Glycine max LOC100775864 – H(+)-exporting diphosphatase [A0A0R4J4T0]

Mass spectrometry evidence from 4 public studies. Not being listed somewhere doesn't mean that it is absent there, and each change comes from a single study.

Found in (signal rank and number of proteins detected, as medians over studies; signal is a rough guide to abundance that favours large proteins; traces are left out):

leaf [rank 510 of 4500 (2 studies, 260 to 750)]
root [rank 560 of 5500 (1 study)]
radicle [rank 1300 of 3100 (1 study)]